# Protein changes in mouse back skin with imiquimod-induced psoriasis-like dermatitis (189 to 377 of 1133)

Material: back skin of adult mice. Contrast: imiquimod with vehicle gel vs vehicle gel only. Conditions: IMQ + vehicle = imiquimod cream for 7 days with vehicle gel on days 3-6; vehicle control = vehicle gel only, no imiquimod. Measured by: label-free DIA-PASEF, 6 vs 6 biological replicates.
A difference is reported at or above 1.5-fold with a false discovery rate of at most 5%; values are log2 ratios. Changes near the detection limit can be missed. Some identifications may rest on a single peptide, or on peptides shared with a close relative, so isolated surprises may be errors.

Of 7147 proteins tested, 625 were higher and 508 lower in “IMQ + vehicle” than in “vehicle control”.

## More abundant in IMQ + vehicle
Gene name,Protein id,Description,Log2 fold change,Same direction in,q
Nudt1,P53368,Oxidized purine nucleoside triphosphate hydrolase,+2.3,6/6,2e-05
Cers3,Q1A3B0,Ceramide synthase 3,+2.3,6/6,7e-06
Slc5a1,Q8C3K6,Sodium/glucose cotransporter 1,+2.3,6/6,4e-09
Cyp7b1,Q60991,Cytochrome P450 7B1,+2.3,6/6,2e-06
Igkv7-33,P01632,Ig kappa chain V-I region S107A,+2.3,6/6,1e-05
Apcs,P12246,Serum amyloid P-component,+2.2,6/6,1e-06
Vav1,P27870,Proto-oncogene vav,+2.2,6/6,1e-09
Ncf2,O70145,Neutrophil cytosol factor 2,+2.2,6/6,7e-09
Aif1,O70200,Allograft inflammatory factor 1,+2.2,6/6,2e-06
Hk3,Q3TRM8,Hexokinase-3,+2.2,6/6,4e-09
Igkv12-41,P01635,Immunoglobulin kappa chain variable 12-41,+2.2,6/6,0.004
Was,P70315,Actin nucleation-promoting factor WAS,+2.2,6/6,2e-06
Gjb2,Q00977,Gap junction beta-2 protein,+2.1,6/6,2e-07
Endou,Q3V188,Uridylate-specific endoribonuclease,+2.1,6/6,7e-09
Cd14,P10810,Monocyte differentiation antigen CD14,+2.1,6/6,2e-09
Il36b,Q9D6Z6,Interleukin-36 beta,+2.1,6/6,4e-06
Ctsk,P55097,Cathepsin K,+2.1,6/6,7e-08
Gsdmc,Q99NB5,Gasdermin-C,+2.1,6/6,3e-06
Entpd7,Q3TCT4,Ectonucleoside triphosphate diphosphohydrolase 7,+2.1,6/6,0.0003
Pstpip1,P97814,Proline-serine-threonine phosphatase-interacting protein 1,+2.0,6/6,1e-06
Cpxm1,Q9Z100,Probable carboxypeptidase X1,+2.0,6/6,4e-05
Pdzk1ip1,Q9CQH0,PDZK1-interacting protein 1,+2.0,6/6,3e-06
Adgre1,Q61549,Adhesion G protein-coupled receptor E1,+2.0,6/6,0.0003
Ncf1,Q09014,Neutrophil cytosol factor 1,+2.0,6/6,1e-06
Fcer1g,P20491,High affinity immunoglobulin epsilon receptor subunit gamma,+1.9,6/6,7e-05
Cybb,Q61093,NADPH oxidase 2,+1.9,6/6,2e-07
Fgr,P14234,Tyrosine-protein kinase Fgr,+1.9,6/6,2e-06
Rbp2,Q08652,Retinol-binding protein 2,+1.9,6/6,3e-08
Il36rn,Q9QYY1,Interleukin-36 receptor antagonist protein,+1.9,6/6,2e-08
Them5,Q9CQJ0,Acyl-coenzyme A thioesterase THEM5,+1.9,6/6,5e-08
Ppef2,O35385,Serine/threonine-protein phosphatase with EF-hands 2,+1.9,6/6,6e-06
Slc34a2,Q9DBP0,Sodium-dependent phosphate transport protein 2B,+1.9,6/6,2e-06
Dok3,Q9QZK7,Docking protein 3,+1.9,6/6,5e-05
Bin2,D3Z6Q9,Bridging integrator 2,+1.9,6/6,5e-07
Degs1,O09005,Sphingolipid delta(4)-desaturase DES1,+1.9,6/6,2e-08
Ptpn6,P29351,Tyrosine-protein phosphatase non-receptor type 6,+1.9,6/6,3e-08
Fermt3,Q8K1B8,Fermitin family homolog 3,+1.8,6/6,6e-09
Fabp5,Q05816,Fatty acid-binding protein 5,+1.8,6/6,2e-07
Nipal4,Q8BZF2,Magnesium transporter NIPA4,+1.8,6/6,1e-05
Pld4,Q8BG07,5'-3' exonuclease PLD4,+1.8,6/6,6e-06
Limd2,Q8BGB5,LIM domain-containing protein 2,+1.8,6/6,3e-05
Hcls1,P49710,Hematopoietic lineage cell-specific protein,+1.8,6/6,3e-07
Iglc2/Iglc3,P01844,Ig lambda-2 chain C region,+1.8,6/6,0.0007
Orm1,Q60590,Alpha-1-acid glycoprotein 1,+1.8,6/6,2e-05
Lyn,P25911,Tyrosine-protein kinase Lyn,+1.8,6/6,4e-07
Prss22,Q9ER10,Brain-specific serine protease 4,+1.8,6/6,9e-06
Gmfg,Q9ERL7,Glia maturation factor gamma,+1.8,6/6,8e-09
Elane,Q3UP87,Neutrophil elastase,+1.8,6/6,0.004
Serpinb11,Q9CQV3,Serpin B11,+1.8,6/6,2e-05
Plau,P06869,Urokinase-type plasminogen activator,+1.8,6/6,0.0002
Clec4a,Q9QZ15,C-type lectin domain family 4 member A,+1.8,6/6,0.0002
P01631,P01631,Ig kappa chain V-II region 26-10,+1.7,6/6,2e-05
Spn,P15702,Leukosialin,+1.7,6/6,5e-05
Ctsc,P97821,Dipeptidyl peptidase 1,+1.7,6/6,2e-09
P01843,P01843,Ig lambda-1 chain C region,+1.7,6/6,0.007
Itgal,P24063,Integrin alpha-L,+1.7,6/6,7e-06
Coro1a,O89053,Coronin-1A,+1.7,6/6,2e-09
Abca12,E9Q876,Glucosylceramide transporter ABCA12,+1.7,6/6,6e-10
Acp7,Q8BX37,Acid phosphatase type 7,+1.7,6/6,3e-08
Fga,E9PV24,Fibrinogen alpha chain,+1.7,6/6,2e-05
Lcp1,Q61233,Plastin-2,+1.7,6/6,6e-10
Blmh,Q8R016,Bleomycin hydrolase,+1.7,6/6,5e-08
Lcp2,Q60787,Lymphocyte cytosolic protein 2,+1.7,6/6,0.0002
Hpx,Q91X72,Hemopexin,+1.7,6/6,4e-06
Cotl1,Q9CQI6,Coactosin-like protein,+1.6,6/6,4e-09
Il1a,P01582,Interleukin-1 alpha,+1.6,6/6,0.0008
Fgfbp1,O70514,Fibroblast growth factor-binding protein 1,+1.6,6/6,7e-05
Il33,Q8BVZ5,Interleukin-33,+1.6,6/6,0.002
Coch,Q62507,Cochlin,+1.6,6/6,1e-05
Fyb1,O35601,FYN-binding protein 1,+1.6,6/6,5e-05
Syk,P48025,Tyrosine-protein kinase SYK,+1.6,6/6,2e-07
Abcb9,Q9JJ59,ABC-type oligopeptide transporter ABCB9,+1.6,6/6,4e-05
P01786,P01786,Ig heavy chain V region MOPC 47A,+1.6,6/6,1e-06
Napsa,O09043,Napsin-A,+1.6,6/6,3e-08
Ptges,Q9JM51,Prostaglandin E synthase,+1.6,6/6,6e-09
Evi2b,Q8VD58,Protein EVI2B,+1.6,6/6,0.002
Arhgdib,Q61599,Rho GDP-dissociation inhibitor 2,+1.6,6/6,2e-07
Il1rn,P25085,Interleukin-1 receptor antagonist protein,+1.6,6/6,7e-09
Fgb,Q8K0E8,Fibrinogen beta chain,+1.5,6/6,3e-05
Mindy2,Q6PDI6,Ubiquitin carboxyl-terminal hydrolase MINDY-2,+1.5,6/6,0.03
Ide,Q9JHR7,Insulin-degrading enzyme,+1.5,6/6,7e-09
Efhd2,Q9D8Y0,EF-hand domain-containing protein D2,+1.5,6/6,1e-07
Serpinb12,Q9D7P9,Serpin B12,+1.5,6/6,2e-06
Apbb1ip,Q8R5A3,Amyloid beta A4 precursor protein-binding family B member 1-interacting protein,+1.5,6/6,0.0001
Ighm,P01872,Immunoglobulin heavy constant mu,+1.5,6/6,4e-06
Tnc,Q80YX1,Tenascin,+1.5,6/6,3e-07
P01630,P01630,Ig kappa chain V-II region 7S34.1,+1.5,4/4,0.004
Ptprc,P06800,Receptor-type tyrosine-protein phosphatase C,+1.5,6/6,8e-08
Lbp,Q61805,Lipopolysaccharide-binding protein,+1.5,6/6,5e-05
Mt1,P02802,Metallothionein-1,+1.5,6/6,0.003
Klk8,Q61955,Kallikrein-8,+1.5,6/6,2e-06
Dock2,Q8C3J5,Dedicator of cytokinesis protein 2,+1.5,6/6,1e-07
Inpp5d,Q9ES52,"Phosphatidylinositol 3,4,5-trisphosphate 5-phosphatase 1",+1.4,6/6,8e-09
P03976,P03976,Ig kappa chain V-II region 17S29.1,+1.4,6/6,0.002
Arhgap30,Q640N3,Rho GTPase-activating protein 30,+1.4,6/6,0.0002

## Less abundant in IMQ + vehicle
Symbol,Accession,Name,Log2 fold change,Same direction in,q
Bbox1,Q924Y0,Gamma-butyrobetaine dioxygenase,-1.6,6/6,5e-06
Ugt1a1,Q63886,UDP-glucuronosyltransferase 1A1,-1.6,6/6,1e-05
Stmn2,P55821,Stathmin-2,-1.5,2/2,0.0002
Echdc1,Q9D9V3,Ethylmalonyl-CoA decarboxylase,-1.5,6/6,1e-06
Wdr47,Q8CGF6,WD repeat-containing protein 47,-1.5,6/6,0.0001
Dhcr24,Q8VCH6,Delta(24)-sterol reductase,-1.5,6/6,2e-08
Ces4a,Q8R0W5,Carboxylesterase 4A,-1.5,6/6,7e-06
Irs1,P35569,Insulin receptor substrate 1,-1.5,5/5,0.0002
Krt79,Q8VED5,"Keratin, type II cytoskeletal 79",-1.5,6/6,6e-05
Krt72,Q6IME9,"Keratin, type II cytoskeletal 72",-1.5,6/6,0.001
Sp6,Q9ESX2,Transcription factor Sp6,-1.5,6/6,0.0002
Nfib,P97863,Nuclear factor 1 B-type,-1.5,6/6,3e-07
Pm20d1,Q8C165,N-fatty-acyl-amino acid synthase/hydrolase PM20D1,-1.5,6/6,1e-05
Cyp2c55,Q9D816,Cytochrome P450 2C55,-1.5,3/3,0.006
Farp1,F8VPU2,"FERM, ARHGEF and pleckstrin domain-containing protein 1",-1.5,6/6,7e-08
Acox2,Q9QXD1,Peroxisomal acyl-coenzyme A oxidase 2,-1.5,6/6,2e-06
Ccdc80,Q8R2G6,Coiled-coil domain-containing protein 80,-1.4,3/3,0.001
Scin,Q60604,Scinderin,-1.4,6/6,5e-07
Flrt2,Q8BLU0,Leucine-rich repeat transmembrane protein FLRT2,-1.4,6/6,8e-05
Vcan,Q62059,Versican core protein,-1.4,6/6,8e-09
Dbn1,Q9QXS6,Drebrin,-1.4,6/6,1e-06
Efnb1,P52795,Ephrin-B1,-1.4,6/6,5e-06
Krt84,Q99M73,"Keratin, type II cuticular Hb4",-1.4,5/5,0.03
Ldah,Q8BVA5,Lipid droplet-associated hydrolase,-1.4,6/6,1e-06
Mphosph8,Q3TYA6,M-phase phosphoprotein 8,-1.4,5/5,0.004
Acox3,Q9EPL9,Peroxisomal acyl-coenzyme A oxidase 3,-1.4,6/6,6e-07
Mgll,O35678,Monoglyceride lipase,-1.4,6/6,3e-05
Nfix,P70257,Nuclear factor 1 X-type,-1.3,6/6,2e-08
Arid5b,Q8BM75,AT-rich interactive domain-containing protein 5B,-1.3,4/4,0.03
Mab21l4,Q8CEZ4,Protein mab-21-like 4,-1.3,6/6,2e-06
Rfxap,Q8VCG9,Regulatory factor X-associated protein,-1.3,3/3,0.04
Cyp2s1,Q9DBX6,Cytochrome P450 2S1,-1.3,6/6,3e-06
Bnc1,O35914,Zinc finger protein basonuclin-1,-1.3,3/3,0.02
Cntfr,O88507,Ciliary neurotrophic factor receptor subunit alpha,-1.3,6/6,6e-05
Col16a1,Q8BLX7,Collagen alpha-1(XVI) chain,-1.3,5/5,0.0005
Alad,P10518,Delta-aminolevulinic acid dehydratase,-1.3,6/6,3e-09
Acsl5,Q8JZR0,Long-chain-fatty-acid--CoA ligase 5,-1.3,6/6,4e-07
Plin2,P43883,Perilipin-2,-1.3,6/6,4e-06
Cd34,Q64314,Hematopoietic progenitor cell antigen CD34,-1.3,6/6,5e-06
Tmem109,Q3UBX0,Voltage-gated monoatomic cation channel TMEM109,-1.3,6/6,4e-06
Heph,Q9Z0Z4,Hephaestin,-1.3,6/6,0.0003
Hspa2,P17156,Heat shock-related 70 kDa protein 2,-1.3,6/6,1e-06
Nudt17,Q9CWD3,m7GpppN-mRNA hydrolase NUDT17,-1.3,5/5,0.002
Stmn1,P54227,Stathmin,-1.3,6/6,8e-05
Lrrc32,G3XA59,Transforming growth factor beta activator LRRC32,-1.3,3/3,0.04
Cd207,Q8VBX4,C-type lectin domain family 4 member K,-1.3,6/6,0.0006
Serpina3b,Q8BYY9,Serine protease inhibitor A3B,-1.3,6/6,0.0006
Col11a1,Q61245,Collagen alpha-1(XI) chain,-1.2,3/3,0.0005
Ctps1,P70698,CTP synthase 1,-1.2,6/6,1e-06
Gadl1,Q80WP8,Acidic amino acid decarboxylase GADL1,-1.2,3/3,0.02
Myh10,Q61879,Myosin-10,-1.2,6/6,1e-08
Slc27a6,E9Q9W4,Long-chain fatty acid transport protein 6,-1.2,6/6,8e-07
Cd248,Q91V98,Endosialin,-1.2,6/6,2e-05
Slc39a10,Q6P5F6,Zinc transporter ZIP10,-1.2,6/6,2e-05
Slc30a1,Q60738,Proton-coupled zinc antiporter SLC30A1,-1.2,6/6,2e-06
Tlcd2,Q8VC26,TLC domain-containing protein 2,-1.2,4/4,0.04
Agrn,A2ASQ1,Agrin,-1.2,6/6,2e-08
Tnmd,Q9EP64,Tenomodulin,-1.2,6/6,0.0004
Trpv4,Q9EPK8,Transient receptor potential cation channel subfamily V member 4,-1.2,6/6,0.0003
Ncam1,P13595,Neural cell adhesion molecule 1,-1.2,6/6,5e-08
Dipk2a,Q3USZ8,Divergent protein kinase domain 2A,-1.2,6/6,0.006
Lhpp,Q9D7I5,Phospholysine phosphohistidine inorganic pyrophosphate phosphatase,-1.2,6/6,8e-05
Icoslg,Q9JHJ8,ICOS ligand,-1.2,6/6,0.007
Krt23,Q99PS0,"Keratin, type I cytoskeletal 23",-1.2,6/6,2e-06
Aldh1a3,Q9JHW9,Retinaldehyde dehydrogenase 3,-1.2,6/6,3e-05
Cd209d,Q91ZW8,CD209 antigen-like protein D,-1.2,6/6,0.0003
Gpc4,P51655,Glypican-4,-1.1,6/6,3e-07
Mical2,Q8BML1,[F-actin]-monooxygenase MICAL2,-1.1,4/4,0.03
Fzd1,O70421,Frizzled-1,-1.1,6/6,2e-05
Tagln3,Q9R1Q8,Transgelin-3,-1.1,4/4,0.009
Hlcs,Q920N2,Biotin--protein ligase,-1.1,6/6,0.007
Cgn,P59242,Cingulin,-1.1,6/6,0.0009
Ap4b1,Q9WV76,AP-4 complex subunit beta-1,-1.1,6/6,0.02
Fzd7,Q61090,Frizzled-7,-1.1,5/5,0.003
Agtpbp1,Q641K1,Cytosolic carboxypeptidase 1,-1.1,4/4,0.04
H2-DMb1,P35737,"Class II histocompatibility antigen, M beta 1 chain",-1.1,6/6,0.002
H2bc26/H2bu2,Q8CGP0,Histone H2B type 3-B,-1.1,6/6,0.0002
Shoc1,A2ALV5,Protein shortage in chiasmata 1 ortholog,-1.1,6/6,0.0001
Arvcf,P98203,Splicing regulator ARVCF,-1.1,6/6,8e-05
Msrb3,Q8BU85,"Methionine-R-sulfoxide reductase B3, mitochondrial",-1.1,6/6,3e-05
Cdh11,P55288,Cadherin-11,-1.1,5/5,0.006
Mybpc2,Q5XKE0,"Myosin-binding protein C, fast-type",-1.1,6/6,0.009
Scel,Q9EQG3,Sciellin,-1.1,6/6,5e-08
Ltbp4,Q8K4G1,Latent-transforming growth factor beta-binding protein 4,-1.1,6/6,2e-06
Cspg4,Q8VHY0,Chondroitin sulfate proteoglycan 4,-1.1,6/6,2e-07
Ctif,Q6PEE2,CBP80/20-dependent translation initiation factor,-1.1,3/3,0.03
Mid1ip1,Q9CQ20,Mid1-interacting protein 1,-1.1,4/4,0.03
Prg3,Q9JL95,Proteoglycan 3,-1.1,6/6,0.002
Sectm1a,Q921W8,Secreted and transmembrane protein 1A,-1.1,5/5,0.01
Phyhip,Q8K0S0,Phytanoyl-CoA hydroxylase-interacting protein,-1.1,6/6,6e-06
Rcn3,Q8BH97,Reticulocalbin-3,-1.1,6/6,4e-06
Dsg2,O55111,Desmoglein-2,-1.1,6/6,7e-08
Aldh3a1,P47739,"Aldehyde dehydrogenase, dimeric NADP-preferring",-1.1,6/6,9e-06
Vdr,P48281,Vitamin D3 receptor,-1.1,6/6,4e-05